## Intracellular polar metabolites of acutely stimulated human B7-H3 CAR-T cells

Human T cells engineered with a chimeric antigen receptor against B7-H3 were activated once with anti-CD3/CD28 and then cultured with IL-2 without further stimulation. This acute condition serves as the reference for chronically restimulated, exhaustion-prone cells in a study of CD38, an ectoenzyme that breaks down NAD+. Metabolites were extracted in cold methanol and measured by hydrophilic-interaction LC-MS.

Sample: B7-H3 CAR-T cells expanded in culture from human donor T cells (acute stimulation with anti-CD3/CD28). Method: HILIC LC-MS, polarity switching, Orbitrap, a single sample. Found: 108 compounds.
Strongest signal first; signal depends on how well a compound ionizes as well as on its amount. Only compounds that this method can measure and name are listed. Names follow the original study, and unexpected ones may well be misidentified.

| rank | metabolite |
| --- | --- |
| 1 | Glycerophosphocholine |
| 2 | Phosphocholine |
| 3 | Carnitine |
| 4 | Betaine |
| 5 | Arginine |
| 6 | Glutamic acid |
| 7 | Proline |
| 8 | CAR 2:0 |
| 9 | Glutamine |
| 10 | Taurine |
| 11 | Nicotinamide |
| 12 | Thymidine |
| 13 | Itaconic acid |
| 14 | Palmitic acid |
| 15 | Phenylalanine |
| 16 | Deoxycarnitine |
| 17 | ATP |
| 18 | CAR 3:0 |
| 19 | Glutathione |
| 20 | Hydroxyproline or 5-Aminolevulinic acid |
| 21 | Lactic acid |
| 22 | Hypoxanthine |
| 23 | Tyrosine |
| 24 | Methionine |
| 25 | Aspartic acid |
| 26 | Leucine |
| 27 | myo-Inositol |
| 28 | Lysine |
| 29 | Deoxyuridine |
| 30 | Methionine sulfoxide |
| 31 | Glyceric acid |
| 32 | ADP |
| 33 | 4-Guanidinobutanoic acid |
| 34 | Isoleucine |
| 35 | Glucuronolactone |
| 36 | Asparagine |
| 37 | 1-Methylhistidine |
| 38 | Threonine |
| 39 | NAD+ |
| 40 | Glycerol 3-phosphate |
| 41 | Malic acid |
| 42 | Ornithine |
| 43 | Cystine |
| 44 | Tryptophan |
| 45 | Mannosamine or Galactosamine |
| 46 | AMP |
| 47 | Deoxyadenosine |
| 48 | Asymmetric dimethylarginine |
| 49 | N-Acetylasparagine |
| 50 | Galactaric acid or Saccharic acid |
| 51 | Phosphoethanolamine |
| 52 | UDP-GlcNAc |
| 53 | Inosine |
| 54 | Valine |
| 55 | N-Methylaspartic acid |
| 56 | UTP |
| 57 | N6,N6,N6-Trimethyllysine |
| 58 | S-Adenosylmethionine |
| 59 | Serine |
| 60 | CAR 4:0 |
| 61 | Pyruvic acid |
| 62 | UDP-hexose |
| 63 | Citrulline |
| 64 | N-Acetylglutamine |
| 65 | 2-Oxobutyric acid |
| 66 | GTP |
| 67 | Fructose 1,6-bisphosphate |
| 68 | Tartaric acid |
| 69 | ADP-ribose |
| 70 | Cytidine |
| 71 | Hypotaurine |
| 72 | 2-Oxoglutaric acid |
| 73 | CDP-ethanolamine |
| 74 | UDP-GlcNAc or UDP-GalNAc |
| 75 | CTP |
| 76 | Glutathione disulfide |
| 77 | Hydroxykynurenine |
| 78 | Pseudouridine |
| 79 | Deoxycytidine |
| 80 | Carnosine |
| 81 | Glycine |
| 82 | GDP |
| 83 | UDP |
| 84 | Glucose 6-phosphate |
| 85 | Sorbitol |
| 86 | Lipoic acid |
| 87 | Xanthine |
| 88 | dTTP |
| 89 | Guanosine |
| 90 | IMP |
| 91 | N-Acetylgalactosamine |
| 92 | Uridine |
| 93 | Argininosuccinic acid |
| 94 | Gluconic acid |
| 95 | CMP |
| 96 | GMP |
| 97 | Sucrose |
| 98 | 3-Nitrotyrosine |
| 99 | CDP |
| 100 | Thiamine pyrophosphate |
| 101 | Folic acid |
| 102 | Ureidosuccinic acid |
| 103 | GDP-mannose |
| 104 | DHAP |
| 105 | FAD |
| 106 | NADP+ |
| 107 | NADPH |
| 108 | UDP-glucuronic acid |

Choline-pathway metabolites lead the list, with glycerophosphocholine and phosphocholine highest, followed by carnitine, betaine and arginine, all abundant small solutes in proliferating lymphocytes. Signal intensities in LC-MS depend strongly on how well each compound ionizes, so rank reflects detectability as much as amount. NAD+ and its precursor nicotinamide, central to the CD38 question, are both detected.